Staphylococcus aureus SAOUHSC_00909 (Cof-type HAD-IIB family hydrolase)

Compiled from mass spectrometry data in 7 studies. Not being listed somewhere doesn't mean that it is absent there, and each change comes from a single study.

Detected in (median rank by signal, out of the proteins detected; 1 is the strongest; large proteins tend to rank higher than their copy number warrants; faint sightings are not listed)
- cultured cells	no. 560 of 1500 (6 studies, 450 to 750)

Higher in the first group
- monensin-resistant mutant 2 vs susceptible parent strain — Staphylococcus aureus USA300 JE2 strains grown in Mueller-Hinton broth — 1.6-fold (n=2)
- monensin-resistant mutant 3 vs susceptible parent strain — Staphylococcus aureus USA300 JE2 strains grown in Mueller-Hinton broth — 1.4-fold (n=2)
- monensin-resistant mutant 4 vs susceptible parent strain — Staphylococcus aureus USA300 JE2 strains grown in Mueller-Hinton broth — 1.7-fold (n=2)
- TiO2 nanotube surface vs plain 3D-printed titanium surface — Staphylococcus aureus NCTC 8325 bacteria adhered to 3D-printed Ti-6Al-4V ELI surfaces for 8 h — 1.6-fold (n=3)

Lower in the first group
- A549 cell infection environment vs TSB medium — ciprofloxacin-resistant Staphylococcus aureus (strain NCTC 8325 background) — 1.6-fold (n=3)

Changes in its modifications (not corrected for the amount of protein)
- S157 phosphorylation (Q2FZT1): stp deletion vs wild type, both at pH 5.5 — Staphylococcus aureus NCTC 8325 cells — 1.6-fold lower (n=4)
- S157 phosphorylation (Q2FZT1): acidic pH 5.5 vs pH 7.4, wild type — Staphylococcus aureus NCTC 8325 cells — 4-fold higher (n=4)